FLAG-Usp25 interactors in mock-infected human A549 lung epithelial cells

Human A549 lung epithelial cells stably expressing FLAG-tagged Usp25, a deubiquitylase linked to antiviral defence, or a FLAG tag alone were left uninfected. Anti-FLAG immunoprecipitates were compared by label-free mass spectrometry to find proteins that co-purify with Usp25 rather than sticking to the beads or tag. The study proposes that Usp25 stabilizes the ER membrane Erlin1/2 complex, which restrains SREBP2-driven cholesterol synthesis.

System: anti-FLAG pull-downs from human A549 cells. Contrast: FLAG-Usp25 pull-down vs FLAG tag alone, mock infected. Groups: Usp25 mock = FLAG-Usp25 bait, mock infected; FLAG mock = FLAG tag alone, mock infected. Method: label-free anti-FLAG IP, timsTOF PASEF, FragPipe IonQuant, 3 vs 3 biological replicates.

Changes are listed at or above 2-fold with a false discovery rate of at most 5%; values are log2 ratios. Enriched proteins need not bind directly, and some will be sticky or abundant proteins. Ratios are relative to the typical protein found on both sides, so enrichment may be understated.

Of 440 proteins tested, 9 were enriched.

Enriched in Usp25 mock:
- HSD17B4 (Peroxisomal multifunctional enzyme type 2) — +2.1, q=0.0006
- P4HB (Protein disulfide-isomerase) — +1.5, q=0.02
- SF3B2 (Splicing factor 3B subunit 2) — +1.5, q=0.02
- DARS1 (Aspartate--tRNA ligase, cytoplasmic) — +1.5, q=0.02
- NAMPT (Nicotinamide phosphoribosyltransferase) — +1.2, q=0.02
- MAT2A (S-adenosylmethionine synthase isoform type-2) — +1.1, q=0.02
- KCTD5 (BTB/POZ domain-containing protein KCTD5) — +1.1, q=0.03
- TMEM263 (Transmembrane protein 263) — +1.0, q=0.02

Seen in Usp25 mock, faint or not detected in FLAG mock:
- USP25 (Ubiquitin carboxyl-terminal hydrolase 25) — 3/3 replicates

Apart from the bait, a handful of proteins co-enrich, among them the peroxisomal enzyme HSD17B4, the ER protein disulfide-isomerase P4HB, the splicing factor SF3B2 and the BTB adaptor KCTD5. Because the bait is overexpressed from a transgene, co-purifying proteins may include abundant binders that do not reflect endogenous complexes.